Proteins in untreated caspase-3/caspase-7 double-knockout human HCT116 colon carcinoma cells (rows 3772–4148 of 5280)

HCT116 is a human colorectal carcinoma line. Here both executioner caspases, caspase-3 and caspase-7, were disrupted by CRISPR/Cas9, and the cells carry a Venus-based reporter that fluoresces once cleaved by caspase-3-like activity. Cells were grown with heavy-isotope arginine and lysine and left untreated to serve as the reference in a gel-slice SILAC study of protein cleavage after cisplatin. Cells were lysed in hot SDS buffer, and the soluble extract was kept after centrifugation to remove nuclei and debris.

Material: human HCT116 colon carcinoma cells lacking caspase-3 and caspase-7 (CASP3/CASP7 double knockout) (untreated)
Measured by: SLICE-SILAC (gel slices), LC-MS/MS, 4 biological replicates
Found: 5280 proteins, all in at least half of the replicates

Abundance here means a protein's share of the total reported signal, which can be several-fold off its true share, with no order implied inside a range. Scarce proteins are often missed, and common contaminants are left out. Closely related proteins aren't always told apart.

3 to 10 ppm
Alanine--tRNA ligase, mitochondrial (AARS2); ATP-binding cassette sub-family D member 1 (ABCD1); Active breakpoint cluster region-related protein (ABR); Acyl-coenzyme A thioesterase 11 (ACOT11); Actin-related protein 10 (ACTR10); Beta-centractin (ACTR1B); Actin-related protein 5 (ACTR5); Arf-GAP with GTPase, ANK repeat and PH domain-containing protein 3 (AGAP3); Protein AHNAK2 (AHNAK2); A-kinase anchor protein 1, mitochondrial (AKAP1); DNA oxidative demethylase ALKBH2 (ALKBH2); Ankyrin-3 (ANK3); Ankyrin repeat domain-containing protein 35 (ANKRD35); Ankyrin repeat and SAM domain-containing protein 1A (ANKS1A); tRNA endonuclease ANKZF1 (ANKZF1); AP-1 complex subunit gamma-like 2 (AP1G2); DCC-interacting protein 13-beta (APPL2).
Aprataxin (APTX); Rho GTPase-activating protein 17 (ARHGAP17); Rho GTPase-activating protein 35 (ARHGAP35); Rho GTPase-activating protein 4 (ARHGAP4); Rho GTPase-activating protein 8 (ARHGAP8); Rho guanine nucleotide exchange factor 10-like protein (ARHGEF10L); Rho guanine nucleotide exchange factor 12 (ARHGEF12); Rho guanine nucleotide exchange factor 17 (ARHGEF17); ADP-ribosylation factor-like protein 5B (ARL5B); ADP-ribosylation factor-like protein 6-interacting protein 4 (ARL6IP4); Armadillo repeat-containing protein 8 (ARMC8); Armadillo-like helical domain-containing protein 3 (ARMH3); Arrestin domain-containing protein 1 (ARRDC1); Histone chaperone ASF1B (ASF1B); V-type proton ATPase subunit S1 (ATP6AP1); Renin receptor (ATP6AP2); ATP synthase mitochondrial F1 complex assembly factor 1 (ATPAF1).
Serine/threonine-protein kinase ATR (ATR); Aurora kinase B (AURKB); Beta-1,4-galactosyltransferase 5 (B4GALT5/B4GALT6); Dehydrogenase/reductase SDR family member 6 (BDH2); Biorientation of chromosomes in cell division protein 1-like 1 (BOD1L1); BLOC-1-related complex subunit 7 (BORCS7); Bromodomain-containing protein 1 (BRD1); BSD domain-containing protein 1 (BSDC1); BUD13 homolog (BUD13); Protein Njmu-R1 (C17orf75); Leydig cell tumor 10 kDa protein homolog (C19orf53); Cell adhesion molecule 4 (CADM4); Calmodulin-regulated spectrin-associated protein 3 (CAMSAP3); Caskin-2 (CASKIN2); Coiled-coil and C2 domain-containing protein 1B (CC2D1B); Coiled-coil domain-containing protein 186 (CCDC186); Coiled-coil domain-containing protein 50 (CCDC50).
Cyclin-H (CCNH); CD81 antigen (CD81); Cytidine deaminase (CDA); Cyclin-dependent kinase 2-associated protein 1 (CDK2AP1/CDK2AP2); Cyclin-dependent kinase inhibitor 1 (CDKN1A); Centromere protein M (CENPM); Ceramide synthase 6 (CERS6); Centrin-3 (CETN3); Choline dehydrogenase, mitochondrial (CHDH); Chitinase domain-containing protein 1 (CHID1); Rab proteins geranylgeranyltransferase component A 1 (CHM); Cytosolic iron-sulfur assembly component 3 (CIAO3); Calcium and integrin-binding protein 1 (CIB1); Citron Rho-interacting kinase (CIT); Cyclin-dependent kinases regulatory subunit 2 (CKS2); Bis(monoacylglycero)phosphate synthase CLN5 (CLN5); Lipid scramblase CLPTM1L (CLPTM1L).
COX assembly mitochondrial protein 2 homolog (CMC2); Cap-specific mRNA (nucleoside-2'-O-)-methyltransferase 2 (CMTR2); COMM domain-containing protein 10 (COMMD10); COMM domain-containing protein 4 (COMMD4); COMM domain-containing protein 5 (COMMD5); Ubiquinone biosynthesis O-methyltransferase, mitochondrial (COQ3); Coronin-1A (CORO1A); Heme A synthase COX15 (COX15); CREB-binding protein (CREBBP); Beta/gamma crystallin domain-containing protein 1 (CRYBG1); Casein kinase I isoform epsilon (CSNK1E); Cystatin-C (CST3); CTD small phosphatase-like protein 2 (CTDSPL2); Copper homeostasis protein cutC homolog (CUTC); Death domain-associated protein 6 (DAXX); DDB1- and CUL4-associated factor 11 (DCAF11); Dynactin subunit 6 (DCTN6).
Probable ATP-dependent RNA helicase DDX28 (DDX28); Differentially expressed in FDCP 6 homolog (DEF6); Diacylglycerol O-acyltransferase 1 (DGAT1); Disks large homolog 3 (DLG3); DnaJ homolog subfamily B member 14 (DNAJB14); DnaJ homolog subfamily C member 1 (DNAJC1); DnaJ homolog subfamily C member 16 (DNAJC16); DnaJ homolog subfamily C member 5 (DNAJC5); 2-(3-amino-3-carboxypropyl)histidine synthase subunit 1 (DPH1); Diphthine methyl ester synthase (DPH5); Dolichol-phosphate mannosyltransferase subunit 3 (DPM3); Dipeptidyl peptidase 2 (DPP7); tRNA-dihydrouridine(20) synthase [NAD(P)+]-like (DUS2); tRNA-dihydrouridine(47) synthase [NAD(P)(+)]-like (DUS3L); Dual specificity protein phosphatase 12 (DUSP12); Receptor-binding cancer antigen expressed on SiSo cells (EBAG9); Polycomb protein EED (EED).
Ephrin-B1 (EFNB1); Eukaryotic translation initiation factor 4E-binding protein 1 (EIF4EBP1); RNA polymerase II elongation factor ELL (ELL); Engulfment and cell motility protein 2 (ELMO2); Elongator complex protein 5 (ELP5); ER membrane protein complex subunit 6 (EMC6); Endoplasmic reticulum membrane protein complex subunit 7 (EMC7); Transcription and mRNA export factor ENY2 (ENY2); Protein 4.1 (EPB41); Epsin-1 (EPN1); Epsin-3 (EPN3); Epidermal growth factor receptor substrate 15 (EPS15); Exocyst complex component 1 (EXOC1); Exocyst complex component 4 (EXOC4); Exocyst complex component 6B (EXOC6B); Fatty acid-binding protein, adipocyte (FABP4/PMP2); Protein FAM177A1 (FAM177A1).
FAST kinase domain-containing protein 5, mitochondrial (FASTKD5); F-box/LRR-repeat protein 18 (FBXL18); F-box only protein 38 (FBXO38); F-box/WD repeat-containing protein 11 (FBXW11/BTRC); Fermitin family homolog 1 (FERMT1); Acidic fibroblast growth factor intracellular-binding protein (FIBP); Fructosamine-3-kinase (FN3K); Formin-binding protein 4 (FNBP4); Fibronectin type III domain-containing protein 3B (FNDC3B); FAD-dependent oxidoreductase domain-containing protein 1 (FOXRED1); 40S small subunit processome assembly factor 1 (FSAF1); Gamma-aminobutyric acid receptor-associated protein (GABARAP); Glutamyl-tRNA(Gln) amidotransferase subunit B, mitochondrial (GATB); Homeobox protein GBX-2 (GBX2/GBX1); 2-amino-3-ketobutyrate coenzyme A ligase, mitochondrial (GCAT); Gem-associated protein 6 (GEMIN6); ADP-ribosylation factor-binding protein GGA3 (GGA3).
mRNA export factor GLE1 (GLE1); Cytokine-like nuclear factor N-PAC (GLYR1); GMP reductase 1 (GMPR); Golgin subfamily A member 5 (GOLGA5); Golgin subfamily A member 7 (GOLGA7); Protein GOLM2 (GOLM2); Retinoic acid-induced protein 3 (GPRC5A); Grainyhead-like protein 2 homolog (GRHL2); Maleylacetoacetate isomerase (GSTZ1); Transcription initiation factor IIA subunit 2 (GTF2A2); Guanylate kinase (GUK1); CRAL-TRIO domain-containing protein (H7C417); HAUS augmin-like complex subunit 5 (HAUS5); HAUS augmin-like complex subunit 6 (HAUS6); HIG1 domain family member 2A, mitochondrial (HIGD2A); Non-histone chromosomal protein HMG-14 (HMGN1); Protein Hook homolog 3 (HOOK3).
HCLS1-binding protein 3 (HS1BP3); Heat shock-related 70 kDa protein 2 (HSPA2); Huntingtin-interacting protein K (HYPK); Interferon-induced transmembrane protein 3 (IFITM3/IFITM1/IFITM2); Inositol polyphosphate 1-phosphatase (INPP1); Phosphatidylinositide phosphatase SAC2 (INPP5F); Integrator complex subunit 8 (INTS8); Interferon regulatory factor 2-binding protein 2 (IRF2BP2); Iron-sulfur cluster assembly 2 homolog, mitochondrial (ISCA2); Integrin alpha-V (ITGAV); Intersectin-1 (ITSN1); Kinesin-like protein KIF13B (KIF13B); Kinesin-like protein KIF1B (KIF1B); Kinesin-like protein KIFC1 (KIFC1); DNA/RNA-binding protein KIN17 (KIN); Lysine-rich nucleolar protein 1 (KNOP1); Leucine carboxyl methyltransferase 1 (LCMT1).
VIP36-like protein (LMAN2L); DISP complex protein LRCH3 (LRCH3); E3 ubiquitin-protein ligase LRSAM1 (LRSAM1); LysM and putative peptidoglycan-binding domain-containing protein 2 (LYSMD2); RRM domain-containing protein (M0QYT0); Dolichyl-diphosphooligosaccharide--protein glycosyltransferase subunit MAGT1 (MAGT1); Microtubule-associated protein 1 light chain 3 beta (MAP1LC3B/MAP1LC3B2/MAP1LC3A); Dual specificity mitogen-activated protein kinase kinase 7 (MAP2K7); MAP7 domain-containing protein 3 (MAP7D3); Microtubule-associated protein RP/EB family member 3 (MAPRE3); MAP/microtubule affinity-regulating kinase 3 (MARK3); Chromatin modification-related protein MEAF6 (MEAF6); Methyl-CpG-binding protein 2 (MECP2); Mediator of RNA polymerase II transcription subunit 27 (MED27); Mediator of RNA polymerase II transcription subunit 30 (MED30); Mediator of RNA polymerase II transcription subunit 4 (MED4); Mitofusin-1 (MFN1).
Melanoma inhibitory activity protein 2 (MIA2); MOB kinase activator 3A (MOB3A); MORC family CW-type zinc finger protein 3 (MORC3); Mpv17-like protein 2 (MPV17L2); Methylthioribose-1-phosphate isomerase (MRI1); rRNA methyltransferase 1, mitochondrial (MRM1); Large ribosomal subunit protein mL54 (MRPL54); Large ribosomal subunit protein mL55 (MRPL55); Large ribosomal subunit protein mL63 (MRPL57); Small ribosomal subunit protein bS21m (MRPS21); Myocardin-related transcription factor B (MRTFB/MRTFA/MYOCD); Transcription termination factor 4, mitochondrial (MTERF4); Myotubularin (MTM1); Methionine synthase (MTR); Methionine synthase reductase (MTRR); Multivesicular body subunit 12A (MVB12A); Myeloid differentiation primary response protein MyD88 (MYD88).
Myosin-7 (MYH7/MYH6); Myosin light chain 1/3, skeletal muscle isoform (MYL1/MYL3); Unconventional myosin-Vb (MYO5B); Mitotic-spindle organizing protein 2B (MZT2B/MZT2A); N-alpha-acetyltransferase 16, NatA auxiliary subunit (NAA16); N-alpha-acetyltransferase 20 (NAA20); Probable N-acetyltransferase 14 (NAT14); Nibrin (NBN); Protein NDRG2 (NDRG2); NADH dehydrogenase [ubiquinone] 1 alpha subcomplex subunit 3 (NDUFA3); Complex I intermediate-associated protein 30, mitochondrial (NDUFAF1); E3 ubiquitin-protein ligase NEDD4-like (NEDD4L/NEDD4); Nucleolus and neural progenitor protein (NEPRO); BOS complex subunit NOMO3 (NOMO3/NOMO2); COUP transcription factor 1 (NR2F1); Nuclear speckle splicing regulatory protein 1 (NSRP1); 5-cytosine rRNA methyltransferase NSUN4 (NSUN4).
Nuclear valosin-containing protein-like (NVL); Occludin (OCLN); Inositol polyphosphate 5-phosphatase OCRL (OCRL); Protein odr-4 homolog (ODR4); Protein OS-9 (OS9); Esterase OVCA2 (OVCA2); Endoplasmic reticulum protein SC65 (P3H4); Prenylcysteine oxidase 1-like (PCYOX1L); Phosducin-like protein (PDCL); p53 and DNA damage-regulated protein 1 (PDRG1); Peroxisomal membrane protein PEX16 (PEX16); PHD finger protein 3 (PHF3); PIN2/TERF1-interacting telomerase inhibitor 1 (PINX1); Phosphatidylserine decarboxylase proenzyme, mitochondrial (PISD); Proteolipid protein 2 (PLP2); Phospholipid scramblase 1 (PLSCR1); Polyamine-modulated factor 1 (PMF1).
Protein PML (PML); Probable thioesterase PNKD (PNKD); Protein O-glucosyltransferase 3 (POGLUT3); DNA-directed RNA polymerase II subunit RPB11-b2 (POLR2J3/POLR2J2/POLR2J); DNA-directed RNA polymerase III subunit RPC6 (POLR3F); Ribonuclease P protein subunit p20 (POP7); Periphilin-1 (PPHLN1); Protein phosphatase 1B (PPM1B); E3 ubiquitin-protein ligase PPP1R11 (PPP1R11); Phostensin (PPP1R18); Protein phosphatase 1 regulatory subunit 21 (PPP1R21); Serine/threonine-protein phosphatase 2B catalytic subunit beta isoform (PPP3CB); PRA1 family protein 2 (PRAF2); Proline-rich protein PRCC (PRCC); Proline and serine-rich protein 2 (PROSER2); Proteasome assembly chaperone 4 (PSMG4); Proline-serine-threonine phosphatase-interacting protein 2 (PSTPIP2).
Prostaglandin E synthase (PTGES); Prostaglandin F2 receptor negative regulator (PTGFRN); Receptor-type tyrosine-protein phosphatase F (PTPRF); Pseudouridine-5'-phosphatase (PUDP); Pumilio homolog 2 (PUM2); Transcriptional regulator protein Pur-beta (PURB); Ras-related protein Rab-3A (RAB3A); Rab9 effector protein with kelch motifs (RABEPK); Rab GTPase-activating protein 1 (RABGAP1); Rab-like protein 2B (RABL2B/RABL2A); Cell cycle checkpoint protein RAD1 (RAD1); RalA-binding protein 1 (RALBP1); Ral GTPase-activating protein subunit beta (RALGAPB); RNA guanine-N7 methyltransferase activating subunit (RAMAC); Ran-binding protein 10 (RANBP10); Probable arginine--tRNA ligase, mitochondrial (RARS2); RNA-binding protein 33 (RBM33).
RNA-binding protein 7 (RBM7); RAB11-binding protein RELCH (RELCH); MHC class II regulatory factor RFX1 (RFX1); Rho-related GTP-binding protein RhoB (RHOB); Antiviral innate immune response receptor RIG-I (RIGI); Regulator of microtubule dynamics protein 3 (RMDN3); Required for meiotic nuclear division protein 1 homolog (RMND1); Ribonuclease H2 subunit B (RNASEH2B); Ribonuclease H2 subunit C (RNASEH2C); E3 ubiquitin-protein ligase RNF126 (RNF126); E3 ubiquitin-protein ligase RNF14 (RNF14); E3 ubiquitin-protein ligase RNF181 (RNF181); Ribonuclease P protein subunit p40 (RPP40); Ras-related GTP-binding protein A (RRAGA/RRAGB); Rotatin (RTTN); Sterile alpha motif domain-containing protein 1 (SAMD1); Histone deacetylase complex subunit SAP130 (SAP130).
Scavenger receptor class A member 3 (SCARA3); Retinoid-inducible serine carboxypeptidase (SCPEP1); Splicing regulator SDE2 (SDE2); Succinate dehydrogenase cytochrome b560 subunit, mitochondrial (SDHC); Protein transport protein Sec24D (SEC24D); Protein adenylyltransferase SelO, mitochondrial (SELENOO); Thioredoxin reductase-like selenoprotein T (SELENOT); Sentrin-specific protease 3 (SENP3); Histone-lysine N-methyltransferase SETD1A (SETD1A); Nucleotide exchange factor SIL1 (SIL1); Signal-induced proliferation-associated 1-like protein 3 (SIPA1L3); NAD-dependent protein deacylase sirtuin-6 (SIRT6); SKA complex subunit 1 (SKA1); Superkiller complex protein 2 (SKIC2); Mitochondrial thiamine pyrophosphate carrier (SLC25A19); Solute carrier family 35 member E1 (SLC35E1); Schlafen family member 5 (SLFN5).
Mothers against decapentaplegic homolog 5 (SMAD5); Acid sphingomyelinase-like phosphodiesterase 3b (SMPDL3B); Smoothelin (SMTN); Transcription factor Sp1 (SP1); Kinetochore protein Spc25 (SPC25); Cytospin-B (SPECC1); Cytospin-A (SPECC1L); Steroid receptor RNA activator 1 (SRA1); SRSF protein kinase 2 (SRPK2); Protein phosphatase Slingshot homolog 1 (SSH1); Suppressor of tumorigenicity 14 protein (ST14); Cohesin subunit SA-1 (STAG1); Stimulator of interferon genes protein (STING1); Serine/threonine-protein kinase 10 (STK10); Syntaxin-8 (STX8); Sulfotransferase 1A1 (SULT1A1/SULT1A2); Nesprin-2 (SYNE2).
TAF6-like RNA polymerase II p300/CBP-associated factor-associated factor 65 kDa subunit 6L (TAF6L); Transgelin (TAGLN); Protein TANC1 (TANC1); TBC1 domain family member 8B (TBC1D8B); TATA box-binding protein-like 1 (TBPL1); 52 kDa repressor of the inhibitor of the protein kinase (THAP12); Cytotoxic granule associated RNA binding protein TIA1 (TIA1); Transmembrane protein 65 (TMEM65); TATA element modulatory factor (TMF1); Protein disulfide-isomerase TMX3 (TMX3); Tumor necrosis factor receptor superfamily member 21 (TNFRSF21); Target of Myb1 membrane trafficking protein (TOM1); Tonsoku-like protein (TONSL); Torsin-1B (TOR1B); Apoptosis-stimulating of p53 protein 2 (TP53BP2); EKC/KEOPS complex subunit TP53RK (TP53RK); TraB domain-containing protein (TRABD).
TNF receptor-associated factor 2 (TRAF2); TRAF-type zinc finger domain-containing protein 1 (TRAFD1); Trafficking protein particle complex subunit 11 (TRAPPC11); tRNA (uracil-5-)-methyltransferase homolog A (TRMT2A); tRNA (adenine(58)-N(1))-methyltransferase catalytic subunit TRMT61A (TRMT61A); Mitochondrial tRNA-specific 2-thiouridylase 1 (TRMU); 18S rRNA aminocarboxypropyltransferase (TSR3); Tetratricopeptide repeat protein 17 (TTC17); Tetratricopeptide repeat protein 19, mitochondrial (TTC19); Tetratricopeptide repeat protein 38 (TTC38); Transcription termination factor 2 (TTF2); Gamma-tubulin complex component 4 (TUBGCP4); Ubiquitin-associated domain-containing protein 2 (UBAC2); Ubiquitin-conjugating enzyme E2 J1 (UBE2J1); UDP-glucose:glycoprotein glucosyltransferase 2 (UGGT2); E3 ubiquitin-protein ligase UHRF2 (UHRF2); Uracil-DNA glycosylase (UNG).
Spermatogenesis-defective protein 39 homolog (VIPAS39); Serine/threonine-protein kinase VRK2 (VRK2); Vesicle transport through interaction with t-SNAREs homolog 1B (VTI1B); WW domain-containing adapter protein with coiled-coil (WAC); Actin-binding protein WASF1 (WASF1); tRNA (guanine-N(7)-)-methyltransferase non-catalytic subunit WDR4 (WDR4); tRNA (34-2'-O)-methyltransferase regulator WDR6 (WDR6); Wolframin (WFS1); Endoribonuclease YbeY (YBEY); YEATS domain-containing protein 4 (YEATS4); Protein YIPF4 (YIPF4); Zinc finger and BTB domain-containing protein 7A (ZBTB7A); Zinc finger C2HC domain-containing protein 1A (ZC2HC1A); Zinc finger CCHC domain-containing protein 9 (ZCCHC9); MYND-type zinc finger-containing chromatin reader ZMYND8 (ZMYND8); Zinc finger protein 185 (ZNF185); Zinc finger protein 428 (ZNF428).
Zinc finger protein 706 (ZNF706); NFX1-type zinc finger-containing protein 1 (ZNFX1); Protein zwilch homolog (ZWILCH).